60 kDa heat shock protein, mitochondrial (HSPD1) in Homo sapiens [P10809] (entries 1 to 256 of 1538)

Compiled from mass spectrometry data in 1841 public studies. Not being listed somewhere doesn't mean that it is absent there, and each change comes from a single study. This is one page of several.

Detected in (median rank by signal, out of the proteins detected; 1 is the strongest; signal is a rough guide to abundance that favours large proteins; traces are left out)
• Hep3B2.1-7 cells	no. 1 of 6600 (1 study)
• HepAD38 cells	no. 1 of 4400 (1 study)
• MDA-MB-436 cells	no. 1 of 1600 (1 study)
• LS180 cells	no. 3 of 11000 (1 study)
• KMS-34 cells	no. 2 of 4700 (1 study)
• RH36 cells	no. 2 of 4300 (1 study)
• HEK293T cells (Homo sapiens with Human immunodeficiency virus 2)	no. 1 of 820 (1 study)
• HEK293T cells (Homo sapiens with Human immunodeficiency virus 1)	no. 1 of 800 (1 study)
• Huh7 cells (Homo sapiens with MERS coronavirus)	no. 3 of 6900 (1 study)
• OCI cells	no. 2 of 2900 (1 study)
• RD cells (Homo sapiens with Enterovirus A71)	no. 2 of 2600 (1 study)
• D283 Med cells	no. 4 of 9600 (1 study)
• NCI-H929 cells	no. 4 of 8500 (1 study)
• cultured cancer cells	no. 4 of 8300 (1 study)
• MEL202 R625G-DEG cells	no. 4 of 7900 (1 study)
• 451Lu cells	no. 3 of 4000 (1 study)
• U1 cells (Homo sapiens with Human immunodeficiency virus 1)	no. 4 of 6400 (1 study)
• GP2d cells	no. 4 of 6200 (1 study)
• C3A cells	no. 3 of 3400 (1 study)
• HepG2 cells	no. 4 of 5800 (21 studies, middle half 2 to 9)
• SU.86.86 cells	no. 5 of 7900 (1 study)
• NB4 cells	no. 4 of 4900 (2 studies, 3 to 5)
• acute myeloid leukemia cells	no. 4 of 4300 (1 study)
• Huh7 cells (Homo sapiens with SARS coronavirus)	no. 5 of 6500 (1 study)
• LNCaP cells	no. 4 of 5000 (8 studies, middle half 2 to 10)
• NALM-6 cells	no. 6 of 8100 (1 study)
• pancreatic cancer cell lines	no. 4 of 3500 (1 study)
• Expi293F cells	no. 4 of 3400 (1 study)
• OSU-CLL cells	no. 2 of 840 (1 study)
• KBM-7 cells	no. 6 of 7500 (1 study)
• OMM2.3 cells	no. 4 of 3300 (1 study)
• UPMD2 cells	no. 4 of 3200 (1 study)
• SaOS-2 cells	no. 6 of 7000 (1 study)
• KYSE-270 cells	no. 7 of 8300 (1 study)
• KG-1 cells	no. 6 of 6000 (1 study)
• Caco-2 cells (Homo sapiens with Severe acute respiratory syndrome coronavirus 2)	no. 6 of 5100 (4 studies, 3 to 11)
• AMO-1 cells	no. 5 of 3900 (2 studies, 1 to 9)
• A549 cells (Homo sapiens with Human adenovirus C serotype 5)	no. 6 of 5600 (1 study)
• SW480 and SW620 cells	no. 5 of 3700 (1 study)
• KM12C cells	no. 7 of 6800 (1 study)
• RPMI-8226 cells	no. 6 of 4900 (3 studies, 6 to 26)
• JJN-3 cells	no. 8 of 8400 (1 study)
• proximal tubular epithelial cells	no. 7 of 6400 (1 study)
• HL-60 cells	no. 6 of 4600 (6 studies, 2 to 67)
• Kasumi-1 cells	no. 6 of 4500 (3 studies, 3 to 9)
• cancer cell lines	no. 8 of 6900 (2 studies, 3 to 12)
• naive pluripotent stem cells	no. 6 of 4300 (1 study)
• HEL92.1.7 cells	no. 7 of 5800 (1 study)
• WM239A cells	no. 8 of 7200 (1 study)
• HEK293T cells (Homo sapiens with Severe acute respiratory syndrome coronavirus 2)	no. 7 of 5200 (1 study)
• Calu-3 cells	no. 8 of 7400 (2 studies, 6 to 11)
• ovarian clear cell carcinoma cells	no. 8 of 6100 (1 study)
• colorectal cancer organoids	no. 7 of 4600 (4 studies, 3 to 44)
• breast cell lines	no. 5 of 2300 (1 study)
• 293T cells (Homo sapiens with Severe acute respiratory syndrome coronavirus 2)	no. 9 of 7600 (1 study)
• gastric cancer cell lines	no. 9 of 7500 (1 study)
• SIG-M5 cells	no. 8 of 5800 (1 study)
• Huh7 cells (Homo sapiens with Severe acute respiratory syndrome coronavirus 2)	no. 8 of 5900 (2 studies, 4 to 13)
• OCI-Ly1 cells	no. 10 of 7900 (1 study)
• SK-MEL-28 cells	no. 10 of 7000 (2 studies, 5 to 14)
• differentiated neural progenitor cells	no. 9 of 5900 (1 study)
• H9 embryonic stem cells	no. 8 of 4600 (1 study)
• SW1463 cells	no. 11 of 8600 (1 study)
• SK-N-BE(2) cells (Homo sapiens with Human alphaherpesvirus 3)	no. 9 of 5600 (1 study)
• Ewing sarcoma xenograft tumors (Homo sapiens with Mus musculus)	no. 9 of 5600 (1 study)
• iPSC-derived neural cells	no. 11 of 8300 (1 study)
• KM12SM cells	no. 10 of 6700 (1 study)
• VM-Cub-1 cells	no. 6 of 2400 (1 study)
• RC-K8 cells	no. 11 of 7800 (1 study)
• cervical squamous cell carcinoma cells	no. 10 of 6300 (1 study)
• HCT116 cells	no. 9 of 5100 (34 studies, middle half 7 to 14)
• NUGC cells	no. 6 of 2200 (1 study)
• H1975 cells	no. 7 of 3000 (1 study)
• MKL-1 cells (Homo sapiens with Merkel cell polyomavirus)	no. 8 of 3900 (1 study)
• SKM-1 cells	no. 10 of 6000 (1 study)
• SET-2 cells	no. 10 of 5900 (1 study)
• PLB-985 cells	no. 10 of 5900 (1 study)
• T2 cells	no. 9 of 4700 (1 study)
• A549-ACE2 cells	no. 10 of 5700 (3 studies, 7 to 50)
• iPSC-derived cardiac cells	no. 11 of 6800 (1 study)
• SF188 cells	no. 7 of 2800 (1 study)
• imBMEP-A cells	no. 8 of 3500 (1 study)
• low-grade serous ovarian carcinoma cell lines	no. 10 of 5500 (1 study)
• mammary epithelial and breast cancer cell lines	no. 9 of 4300 (1 study)
• PSN1 cells	no. 13 of 8900 (1 study)
• OCI-AML2 cells	no. 10 of 5200 (2 studies, 3 to 17)
• hepatocyte-like cells	no. 8 of 3300 (1 study)
• 22Rv1 cells	no. 10 of 5100 (9 studies, middle half 7 to 30)
• VL-17A cells	no. 11 of 6100 (1 study)
• UPMM3 cells	no. 8 of 3200 (1 study)
• lymphoblastoid cells	no. 8 of 3600 (2 studies, 5 to 12)
• adrenal medulla	no. 7 of 2400 (1 study)
• osteosarcoma cells	no. 12 of 7100 (1 study)
• RS4;11 cells	no. 11 of 5800 (1 study)
• BT12 cells	no. 7 of 2400 (1 study)
• TEX cells	no. 12 of 6800 (1 study)
• LS1034 cells	no. 13 of 7900 (1 study)
• Caco-2 cells	no. 10 of 4500 (7 studies, 2 to 70)
• bone marrow leukemic blasts	no. 7 of 2200 (1 study)
• RKO cells	no. 11 of 5200 (9 studies, middle half 6 to 12)
• CHLA-266 cells	no. 8 of 2700 (1 study)
• NCI-H23 cells	no. 12 of 5400 (2 studies, 6 to 17)
• 293T cells	no. 12 of 5400 (2 studies, 8 to 15)
• LNCaP AI cells	no. 13 of 6700 (1 study)
• A549-ACE2 cells (Homo sapiens with Severe acute respiratory syndrome coronavirus 2)	no. 12 of 5700 (3 studies, 8 to 46)
• SNU-423 cells	no. 13 of 6600 (1 study)
• kidney cortex	no. 11 of 4600 (2 studies, 8 to 14)
• LNCaP-abl cells	no. 7 of 1900 (1 study)
• COR-L24 cells	no. 15 of 8500 (1 study)
• THP-1 macrophages (Homo sapiens with Vaccinia virus)	no. 14 of 7200 (1 study)
• retinal pigment epithelium	no. 14 of 7100 (1 study)
• HMy2.C1R cells	no. 15 of 7700 (1 study)
• HCC827 cells	no. 12 of 4500 (2 studies, 2 to 21)
• SD-1 cells	no. 13 of 5700 (1 study)
• fibroblasts (Homo sapiens with human cytomegalovirus)	no. 14 of 6600 (1 study)
• SK-N-BE(2) cells	no. 14 of 6600 (2 studies, 6 to 22)
• 1321N1 cells	no. 18 of 11000 (1 study)
• pericytes (Homo sapiens with Severe acute respiratory syndrome coronavirus 2)	no. 14 of 6500 (1 study)
• pericytes (Homo sapiens with Human immunodeficiency virus 1 with Severe acute respiratory syndrome coronavirus 2)	no. 14 of 6500 (1 study)
• JeKo-1 cells	no. 13 of 5500 (1 study)
• NCI-H292 cells	no. 8 of 2000 (1 study)
• KG-1a cells	no. 14 of 6000 (1 study)
• WM-266-4 cells	no. 9 of 2500 (1 study)
• kidney tubulointerstitium	no. 15 of 6800 (1 study)
• renal proximal tubular epithelial cells	no. 16 of 7500 (1 study)
• renal proximal tubular epithelial cells (Homo sapiens with BK polyomavirus)	no. 16 of 7500 (1 study)
• astrocytes (Homo sapiens with Human immunodeficiency virus 1 with Severe acute respiratory syndrome coronavirus 2)	no. 14 of 5600 (1 study)
• HEL cells	no. 14 of 5500 (1 study)
• hepatic progenitor cells	no. 11 of 3400 (1 study)
• Patu-T cells	no. 10 of 2800 (1 study)
• induced pluripotent stem cells	no. 16 of 7000 (20 studies, middle half 11 to 25)
• SUM159PT cells	no. 14 of 5600 (6 studies, 8 to 83)
• MM6 cells	no. 15 of 5900 (1 study)
• NCI-H838 cells	no. 11 of 3100 (1 study)
• SW480 cells	no. 16 of 6500 (9 studies, middle half 11 to 18)
• THP-1 cells (Homo sapiens with Semliki Forest virus)	no. 14 of 4900 (1 study)
• MDA-MB-435 cells	no. 9 of 2000 (1 study)
• U-937 cells	no. 14 of 4900 (7 studies, 3 to 17)
• bladder cancer cell lines	no. 14 of 4900 (1 study)
• GSC456 glioblastoma stem cells	no. 17 of 7000 (1 study)
• cultured breast cell line	no. 17 of 6900 (1 study)
• SK-N-BE(2)-C cells	no. 14 of 4700 (1 study)
• H4 neuroglioma cells	no. 12 of 3500 (1 study)
• SW620 cells	no. 14 of 5000 (6 studies, 2 to 37)
• iPSC-derived neuronal cells	no. 18 of 7600 (1 study)
• OCI-AML5 cells	no. 16 of 5900 (1 study)
• EOL-1 cells	no. 16 of 5900 (1 study)
• SNU-C5 cells (Homo sapiens with Escherichia coli)	no. 20 of 9100 (1 study)
• T-ALL cells	no. 14 of 4800 (2 studies, 4 to 25)
• Huh7 xenograft tumor (Homo sapiens with Mus musculus)	no. 14 of 4400 (1 study)
• Huh-7 Lunet cells	no. 11 of 2700 (1 study)
• pluripotent stem cells	no. 16 of 5600 (1 study)
• H1944 cells	no. 11 of 2700 (1 study)
• adrenal gland	no. 17 of 6300 (3 studies, 15 to 62)
• stem cell-derived cerebral organoids	no. 16 of 5600 (1 study)
• peripheral blood AML blasts	no. 16 of 5500 (1 study)
• BLM cells	no. 19 of 7700 (1 study)
• N/TERT-1 keratinocytes	no. 18 of 6900 (1 study)
• SW1710 cells	no. 11 of 2500 (1 study)
• brainstem organoids	no. 12 of 3000 (1 study)
• OECM-1 cells	no. 18 of 6700 (1 study)
• A673 cells	no. 17 of 5900 (2 studies, 11 to 23)
• RD cells	no. 20 of 7700 (2 studies, 2 to 37)
• Merkel cell carcinoma xenograft tumor (Homo sapiens with Mus musculus)	no. 23 of 11000 (1 study)
• stem cell-derived cardiomyocyte aggregates	no. 14 of 4000 (1 study)
• H4 cells	no. 16 of 5100 (1 study)
• SNU-C5 cells	no. 20 of 8000 (1 study)
• SK-N-SH cells	no. 13 of 3300 (1 study)
• DLD-1 cells	no. 14 of 3800 (9 studies, middle half 12 to 21)
• PEO1 cells	no. 18 of 6300 (1 study)
• MDA-MB-468 cells	no. 17 of 5600 (5 studies, 8 to 30)
• astrocytes (Homo sapiens with Severe acute respiratory syndrome coronavirus 2)	no. 17 of 5600 (1 study)
• MD55A3 cells	no. 20 of 7700 (1 study)
• urothelial cells (Homo sapiens with BK polyomavirus)	no. 20 of 7500 (1 study)
• urothelial cells	no. 20 of 7500 (1 study)
• HAP1 cells	no. 20 of 7000 (12 studies, middle half 8 to 24)
• Mono-Mac-6 cells	no. 18 of 6000 (1 study)
• LS174T cells	no. 16 of 4700 (2 studies, 9 to 23)
• HEK293T cells	no. 16 of 4700 (50 studies, middle half 8 to 39)
• SeAx cells	no. 14 of 3500 (1 study)
• UPMM2 cells	no. 13 of 3000 (1 study)
• MIA PaCa-2 cells	no. 17 of 5100 (13 studies, middle half 11 to 21)
• 92-1 cells	no. 13 of 2900 (1 study)
• Panc 10.05 cells	no. 18 of 5500 (1 study)
• BE(2)-C cells	no. 18 of 5400 (2 studies, 13 to 23)
• UMRC-2 cells	no. 12 of 2400 (1 study)
• prostate cancer cells	no. 16 of 4500 (4 studies, 6 to 22)
• urothelial tumor cells	no. 15 of 3700 (1 study)
• H1299 cells	no. 21 of 7300 (3 studies, 3 to 45)
• MOLT-4 cells	no. 18 of 5600 (2 studies, 12 to 25)
• LM3 cells	no. 18 of 5300 (1 study)
• Huh1 cells	no. 19 of 5900 (2 studies, 3 to 35)
• HK-2 cells	no. 17 of 4600 (2 studies, 5 to 29)
• HD-MB03 cells	no. 16 of 4300 (2 studies, 13 to 20)
• lymphoma cell lines	no. 24 of 9100 (1 study)
• SKOV3-IP1 cells	no. 20 of 6300 (1 study)
• VCaP cells	no. 20 of 6300 (2 studies, 7 to 33)
• peripheral blood leukemia cells	no. 19 of 5600 (3 studies, 15 to 30)
• Caki-1 cells	no. 12 of 2200 (3 studies, 6 to 36)
• 1BR3-hTERT cells	no. 22 of 7400 (1 study)
• cortical organoids	no. 18 of 4800 (5 studies, 14 to 70)
• HCCLM3 cells	no. 20 of 5800 (1 study)
• EBC-1 cells	no. 18 of 5000 (2 studies, 5 to 32)
• 1411H cells	no. 12 of 2100 (1 study)
• WaGa cells (Homo sapiens with Merkel cell polyomavirus)	no. 17 of 4200 (1 study)
• ME-1 cells	no. 20 of 5800 (1 study)
• blastocyst	no. 20 of 5800 (1 study)
• HBLAK cells	no. 13 of 2400 (1 study)
• glioblastoma stem cells	no. 14 of 2900 (2 studies, 6 to 23)
• giant cell tumor of bone cells	no. 23 of 7000 (1 study)
• induced hepatocytes	no. 21 of 5900 (1 study)
• C-28/I2 cells	no. 17 of 3800 (1 study)
• iPS cells	no. 16 of 3400 (5 studies, 10 to 47)
• pancreatic cancer cells	no. 22 of 6300 (3 studies, 3 to 30)
• Calu-3 cells (Homo sapiens with Severe acute respiratory syndrome coronavirus 2)	no. 24 of 7400 (4 studies, 8 to 39)
• CD34+ bone marrow cells	no. 18 of 4100 (1 study)
• Jurkat cells	no. 20 of 5000 (20 studies, middle half 10 to 34)
• AsPC-1 cells	no. 18 of 4000 (3 studies, 13 to 22)
• A549 cells (Homo sapiens with Influenza A virus)	no. 24 of 7100 (4 studies, 8 to 46)
• HUVEC-CS cells	no. 22 of 5900 (1 study)
• liver spheroids	no. 18 of 3700 (2 studies, 6 to 29)
• HEK293 cells	no. 21 of 5300 (54 studies, middle half 12 to 31)
• Huh7 cells	no. 24 of 6900 (13 studies, middle half 8 to 41)
• MCF10A cells	no. 17 of 3400 (11 studies, middle half 13 to 26)
• iPSC-derived podocytes	no. 17 of 3400 (1 study)
• MO3.13 cells	no. 12 of 1800 (4 studies, 5 to 18)
• DKFZ-BT40 cells	no. 22 of 5600 (1 study)
• A2780 cells	no. 23 of 6100 (4 studies, 1 to 46)
• MNT-1 cells	no. 22 of 5800 (2 studies, 9 to 36)
• SK-MEL-2 cells	no. 24 of 6600 (1 study)
• CuFi-5 cells	no. 18 of 3700 (1 study)
• RMG-1 cells	no. 15 of 2500 (1 study)
• U251 cells	no. 22 of 5400 (3 studies, 19 to 25)
• pheochromocytoma cells	no. 18 of 3600 (1 study)
• HFF cells infected with parasites (Toxoplasma gondii with Homo sapiens)	no. 19 of 4000 (1 study)
• UT-7 cells	no. 23 of 5900 (1 study)
• granulosa cells	no. 19 of 4000 (4 studies, 5 to 53)
• ML-2 cells	no. 23 of 5800 (1 study)
• MCF7 and T47D cells	no. 26 of 7400 (1 study)
• myospheres	no. 15 of 2500 (1 study)
• embryonic stem cells	no. 26 of 7100 (6 studies, 3 to 180)
• A431/CCKBR cells	no. 18 of 3500 (1 study)
• SiHa cells (Homo sapiens with Human papillomavirus type 16)	no. 19 of 3900 (1 study)
• T-REx-293 cells	no. 26 of 7100 (2 studies, 24 to 27)
• HK-2 cells (Homo sapiens with Severe acute respiratory syndrome coronavirus 2)	no. 20 of 4300 (1 study)
• OCI-AML3 cells	no. 20 of 4300 (3 studies, 12 to 43)
• ERα-CALUX cells	no. 21 of 4700 (1 study)
• pancreatic duct-like organoids	no. 22 of 5200 (2 studies, 4 to 40)
• Flp-In T-REx 293 cells	no. 28 of 8300 (1 study)
• MV4-11 cells	no. 24 of 6300 (6 studies, 5 to 99)
• NCI-H660 cells	no. 30 of 9500 (1 study)
• NUGC-4 cells	no. 15 of 2300 (1 study)
• 143B cells	no. 21 of 4500 (1 study)
• MM.1S cells	no. 24 of 5600 (8 studies, middle half 18 to 27)
• PeTa cells	no. 19 of 3700 (1 study)
• HCC1937 cells	no. 20 of 4100 (1 study)